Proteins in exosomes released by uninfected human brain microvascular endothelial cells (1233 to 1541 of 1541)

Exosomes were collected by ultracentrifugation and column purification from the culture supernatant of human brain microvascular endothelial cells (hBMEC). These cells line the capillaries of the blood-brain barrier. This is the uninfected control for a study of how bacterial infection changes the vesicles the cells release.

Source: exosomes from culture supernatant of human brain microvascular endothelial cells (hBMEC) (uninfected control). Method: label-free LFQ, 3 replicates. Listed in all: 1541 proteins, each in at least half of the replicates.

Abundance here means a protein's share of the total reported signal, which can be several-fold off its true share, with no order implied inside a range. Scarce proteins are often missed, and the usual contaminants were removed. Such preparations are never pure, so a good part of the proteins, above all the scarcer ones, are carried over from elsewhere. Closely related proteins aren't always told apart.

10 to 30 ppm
ABI2: annotated in: cytoplasm and nucleus; ACADVL: annotated in: mitochondrion; ACO2: annotated in: mitochondrion; ACSS2: annotated in: cytoplasm and cytosol; ADGRL2: annotated in: postsynaptic cell membrane; ADSS2: annotated in: cytoplasm and mitochondrion; AHSA1: annotated in: cytoplasm and cytosol; ALDH18A1: annotated in: mitochondrion; ALDH7A1: annotated in: cytoplasm and cytosol; AP3S1: annotated in: Golgi and cytoplasmic vesicle membrane; APMAP: annotated in: membrane; ARHGAP29; ARHGEF2: annotated in: cytoplasm and cytoskeleton; ARL2: annotated in: mitochondrion and cytoplasm; ARPC5L: annotated in: cytoplasm and cytoskeleton; ATG4B: annotated in: cytoplasm and cytosol; BCAS2: annotated in: nucleus and nucleolus; BLVRA: annotated in: cytoplasm and cytosol.
BMP1: annotated in: Golgi and secreted; BOP1: annotated in: nucleus and nucleolus; BTAF1: annotated in: nucleus; CAMK2D: annotated in: cell membrane and sarcolemma; CCAR1: annotated in: cytoplasm and perinuclear region; CCBE1: annotated in: secreted; CCNT1: annotated in: nucleus; CDC16: annotated in: cytoplasm and cytoskeleton; CDK2: annotated in: cytoplasm and cytoskeleton; CELF1: annotated in: nucleus and cytoplasm; CGAS: annotated in: nucleus and chromosome; CHD4: annotated in: nucleus and cytoplasm; CHORDC1; CIT: annotated in: cytoplasm; CMTM3: annotated in: membrane; CNDP2; COMMD10: annotated in: cytoplasm and nucleus; COPE: annotated in: cytoplasm and Golgi.
CORO1B: annotated in: cytoplasm and cytoskeleton; CPSF7: annotated in: nucleus and cytoplasm; CRTAP: annotated in: secreted and extracellular space; CSK: annotated in: cytoplasm and cell membrane; CTSA: annotated in: lysosome; CYB5R3: annotated in: endoplasmic reticulum and mitochondrion; DAG1: annotated in: secreted and extracellular space; DCK: annotated in: nucleus; DCTN5: annotated in: cytoplasm and cytoskeleton; DLST: annotated in: mitochondrion and nucleus; DPP9: annotated in: cytoplasm and cytosol; EBI3: annotated in: secreted; EBNA1BP2: annotated in: nucleus and nucleolus; EIF2B2: annotated in: cytoplasm and cytosol; EIF4B; ERBIN: annotated in: cell junction and hemidesmosome; ETFB: annotated in: mitochondrion; EWSR1: annotated in: nucleus and cytoplasm.
EXOC7: annotated in: cytoplasm and cytosol; EXOSC10: annotated in: cytoplasm and nucleus; EXOSC6: annotated in: cytoplasm and nucleus; FAM98B: annotated in: nucleus and cytoplasm; FARP2; FAS: annotated in: cell membrane and membrane raft; FBXL18; FKBP15: annotated in: cytoplasm and cell projection; FLII: annotated in: nucleus and cytoplasm; FRYL; FUBP1: annotated in: nucleus; GAPVD1: annotated in: membrane and endosome; GFUS; GIT1: annotated in: cytoplasm and synapse; GLRX3: annotated in: cytoplasm and cytosol; GMPPA: annotated in: cytoplasm; GRHPR; GSK3A/GSK3B.
40S ribosomal protein S15a (H3BN98); HARS1/HARS2: annotated in: cytoplasm; HAT1: annotated in: nucleus and mitochondrion; HDLBP: annotated in: cytoplasm and nucleus; HLA-B: annotated in: cell membrane and endoplasmic reticulum; HLA-C: annotated in: cell membrane and endoplasmic reticulum; HMGB1/HMGB1P1: annotated in: nucleus and chromosome; HNRNPF: annotated in: nucleus and nucleoplasm; HNRNPH3: annotated in: nucleus; HSPE1: annotated in: mitochondrion; IDE: annotated in: cytoplasm and cytosol; IER3IP1: annotated in: endoplasmic reticulum; INCENP: annotated in: nucleus and chromosome; KHSRP: annotated in: nucleus and cytoplasm; KIF11: annotated in: cytoplasm and cytoskeleton; KIF4A/KIF4B: annotated in: nucleus and cytoplasm; LARP1: annotated in: cytoplasm and cytoplasmic granule; LDLR: annotated in: cell membrane and membrane.
LGALS8; LLGL1: annotated in: early endosome membrane and Golgi; LMNB1: annotated in: nucleus; LRRC47; MAP1B; MCAM: annotated in: membrane; MDC1; MET: annotated in: membrane and secreted; MICAL3: annotated in: cytoplasm and cell cortex; MMS19: annotated in: nucleus and cytoplasm; MON2: annotated in: early endosome membrane; MTOR: annotated in: lysosome and endoplasmic reticulum; MVD: annotated in: cytoplasm; NACA: annotated in: cytoplasm and nucleus; NAPG: annotated in: membrane and Golgi; NCS1: annotated in: Golgi and postsynaptic density; NIBAN1: annotated in: cytoplasm and membrane; NIP7: annotated in: nucleus and nucleolus.
NIT2: annotated in: cytoplasm; NUDCD1: annotated in: cytoplasm and nucleus; NUDT5: annotated in: nucleus; PABPC4: annotated in: cytoplasm; PAFAH1B2: annotated in: cytoplasm; PAK4: annotated in: cytoplasm; PDCD5; PDIA4: annotated in: endoplasmic reticulum and melanosome; PDIA6: annotated in: endoplasmic reticulum and cell membrane; PFKFB3; PHLDA1: annotated in: cytoplasm and cytoplasmic vesicle; PI4K2A: annotated in: Golgi and membrane raft; PIK3C2A: annotated in: cell membrane and cytoplasmic vesicle; PITPNB: annotated in: Golgi and endoplasmic reticulum; PLIN3: annotated in: lipid droplet and endosome membrane; PMVK: annotated in: cytoplasm and cytosol; PNN: annotated in: nucleus and cell junction; POLR1C: annotated in: nucleus and nucleolus.
POLR2H: annotated in: nucleus and nucleolus; PPFIA1: annotated in: cytoplasm and cell cortex; PPP2R5D: annotated in: cytoplasm and nucleus; PPP3CA: annotated in: cytoplasm and cell membrane; PPP6C: annotated in: mitochondrion and cytoplasm; PRKCA: annotated in: cytoplasm and cell membrane; PRKCD: annotated in: cytoplasm and perinuclear region; PRKCSH: annotated in: endoplasmic reticulum; PRPF4: annotated in: nucleus; PSAT1; PSEN1; PSMG1: annotated in: cytoplasm and endoplasmic reticulum; PTK2: annotated in: cell junction and focal adhesion; PTP4A2/PTP4A1: annotated in: cell membrane and early endosome; RAB3B: annotated in: cell membrane and Golgi; RAD50: annotated in: nucleus and chromosome; RER1: annotated in: Golgi; RHOC: annotated in: cell membrane and cleavage furrow.
RNF213: annotated in: cytoplasm and cytosol; RRAGC/RRAGD: annotated in: cytoplasm and nucleus; RRP9: annotated in: nucleus and nucleolus; SCYL1: annotated in: cytoplasm and cytoskeleton; SEMA3A: annotated in: secreted; SEPTIN10: annotated in: cytoplasm and cytoskeleton; SET/SETSIP: annotated in: cytoplasm and cytosol; SETD3: annotated in: cytoplasm and nucleus; SH3BGRL: annotated in: cytoplasm and cytosol; SHC1: annotated in: cytoplasm and cell junction; SKIC3: annotated in: cytoplasm and nucleus; SKIC8: annotated in: nucleus and cytoplasm; SKIV2L; SKP1; SLC20A1: annotated in: cell membrane; SLC30A7: annotated in: Golgi and cytoplasmic vesicle; SLC7A1: annotated in: cell membrane; SMAD2: annotated in: cytoplasm and nucleus.
SMAD5/SMAD1: annotated in: cytoplasm and nucleus; SNX6: annotated in: early endosome and early endosome membrane; SRP54: annotated in: nucleus and cytoplasm; STEAP3: annotated in: endosome membrane; STK10: annotated in: cell membrane; STK4/STK3: annotated in: cytoplasm and nucleus; STUB1: annotated in: cytoplasm and nucleus; STX12: annotated in: endosome membrane and Golgi; STXBP1: annotated in: cytoplasm and cytosol; SUGT1: annotated in: cytoplasm and nucleus; TAOK1: annotated in: cytoplasm; TBCD: annotated in: cell junction and tight junction; THRAP3: annotated in: nucleus and nucleoplasm; TMED4: annotated in: endoplasmic reticulum; TMED5: annotated in: endoplasmic reticulum and Golgi; TMED7: annotated in: endoplasmic reticulum and Golgi; TMEM106B: annotated in: late endosome membrane and lysosome; TMEM165: annotated in: Golgi.
TMEM237: annotated in: membrane and cell projection; TMSB4X: annotated in: cytoplasm and cytoskeleton; TNFRSF10A: annotated in: cell membrane and membrane raft; TNS3: annotated in: cell junction and focal adhesion; TPM1; TPM2: annotated in: cytoplasm and cytoskeleton; TPM4: annotated in: cytoplasm and cytoskeleton; TRAPPC3: annotated in: Golgi and endoplasmic reticulum; TRMT61A: annotated in: nucleus; TUBG1/TUBG2: annotated in: cytoplasm and cytoskeleton; UBE2Z: annotated in: cytoplasm and nucleus; UPP1; USP14: annotated in: cytoplasm and cell membrane; VPS11: annotated in: endosome and late endosome membrane; VPS16: annotated in: late endosome membrane and lysosome; VPS36: annotated in: cytoplasm and endosome; VTI1B: annotated in: early endosome membrane and late endosome membrane; WASHC4: annotated in: early endosome.
WDR12: annotated in: nucleus and nucleolus; WDR33: annotated in: nucleus; WDR5: annotated in: nucleus; WDR6: annotated in: cytoplasm; WDR82: annotated in: nucleus and chromosome; XRN2: annotated in: nucleus and nucleolus.

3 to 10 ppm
ACO1: annotated in: cytoplasm and cytosol; ADGRE5: annotated in: cell membrane and secreted; AFG2A: annotated in: cytoplasm and mitochondrion; AGL: annotated in: cytoplasm; ARAF; ARFGEF2: annotated in: cytoplasm and membrane; ARL15; ATP11C: annotated in: cell membrane and endoplasmic reticulum; ATR: annotated in: nucleus and chromosome; BCAR1: annotated in: cell junction and focal adhesion; BPNT1; CAPG: annotated in: nucleus and cytoplasm; CAPZA2; CCDC22: annotated in: endosome and cytoplasm; CDK11B: annotated in: cytoplasm and nucleus; CNBP: annotated in: nucleus and cytoplasm; CNOT9: annotated in: nucleus and cytoplasm; COASY: annotated in: cytoplasm and mitochondrion; CPSF1: annotated in: nucleus and nucleoplasm; CPSF2: annotated in: nucleus; CSRP1: annotated in: nucleus; CUL4B: annotated in: cytoplasm and nucleus; CUL5: annotated in: nucleus; DBNL: annotated in: cytoplasm and cytoskeleton; DDAH2: annotated in: cytoplasm and mitochondrion.
DHX16: annotated in: nucleus and nucleoplasm; DSP: annotated in: cell junction and desmosome; EFNB1: annotated in: cell membrane and membrane raft; EIF2AK2: annotated in: cytoplasm and nucleus; EIF2B3: annotated in: cytoplasm and cytosol; ELP3: annotated in: cytoplasm and nucleus; ENTPD6: annotated in: Golgi and secreted; EPHX1: annotated in: microsome membrane and endoplasmic reticulum; ERC1: annotated in: cytoplasm and cytoskeleton; EXOC3: annotated in: cytoplasm and perinuclear region; F3: annotated in: membrane and secreted; FAM234A: annotated in: membrane; FMNL3: annotated in: cytoplasm and cell membrane; GALNT7: annotated in: Golgi; GPR39: annotated in: cell membrane; HMGCS1: annotated in: cytoplasm; IGF2BP2: annotated in: nucleus and cytoplasm; IKBKG: annotated in: cytoplasm and nucleus; ITM2B: annotated in: Golgi and cell membrane; KCMF1: annotated in: cytoplasm and late endosome; LGR4: annotated in: cell membrane; LRP1: annotated in: cell membrane and membrane; LRRFIP1/LRRFIP2: annotated in: nucleus and cytoplasm; MALT1: annotated in: cytoplasm and perinuclear region; MRC2: annotated in: membrane.
NTN1: annotated in: secreted and cytoplasm; NUP205: annotated in: nucleus and nuclear pore complex; OSBPL3: annotated in: endoplasmic reticulum and cytoplasm; OXSR1: annotated in: cytoplasm; P4HA1: annotated in: endoplasmic reticulum; PDCL3: annotated in: cytoplasm and perinuclear region; PDGFC: annotated in: cytoplasm and cytosol; PDS5A: annotated in: nucleus; PHPT1: annotated in: cytoplasm; PIK3R4: annotated in: late endosome and cytoplasmic vesicle; PIP4K2A: annotated in: cell membrane and nucleus; PIP4P1/PIP4P2: annotated in: late endosome membrane and lysosome; PPP2R5E: annotated in: cytoplasm; PRMT3: annotated in: cytoplasm and cytosol; PRNP; PROCR: annotated in: membrane; PUF60: annotated in: nucleus; RAB21: annotated in: endoplasmic reticulum and Golgi; RAI14: annotated in: cytoplasm and cytoskeleton; RMC1: annotated in: lysosome and late endosome membrane; ROCK1: annotated in: cytoplasm and cytoskeleton; RRS1: annotated in: nucleus and nucleolus; SAE1: annotated in: nucleus; SAFB: annotated in: nucleus; SERINC5: annotated in: cell membrane and cytoplasm.
SGTA: annotated in: cytoplasm and nucleus; SLC1A4: annotated in: membrane and melanosome; SLK: annotated in: cytoplasm; SMARCA1: annotated in: nucleus and chromosome; SNX17: annotated in: cytoplasm and early endosome; SPAG9: annotated in: cytoplasm and perinuclear region; STAU1: annotated in: cytoplasm and rough endoplasmic reticulum; STX3: annotated in: apical cell membrane and nucleus; STXBP2; SYNGR1: annotated in: cytoplasmic vesicle and secretory vesicle; TBC1D10A: annotated in: cell projection and microvillus; TCAF1: annotated in: cell membrane; TJP1: annotated in: cell membrane and cell junction; TMED2: annotated in: cytoplasmic vesicle membrane and cytoplasmic vesicle; TOMM34: annotated in: cytoplasm and mitochondrion; TPD52L2; TRA2A: annotated in: nucleus; TRIM33: annotated in: nucleus; TSPAN33: annotated in: cell membrane and cell junction; TTC7A: annotated in: cytoplasm and cell membrane; UNC45A: annotated in: cytoplasm and perinuclear region; USP10: annotated in: cytoplasm and nucleus; USP8: annotated in: cytoplasm and nucleus; VBP1: annotated in: cytoplasm and nucleus; ZNF322/ZNF573/ZNF227/…: annotated in: cytoplasm and nucleus.
ZW10: annotated in: cytoplasm and endoplasmic reticulum.

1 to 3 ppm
NHERF2: annotated in: endomembrane system and nucleus; NUP43: annotated in: chromosome and centromere; RPP30: annotated in: nucleus and nucleolus; ZC3H4: annotated in: chromosome.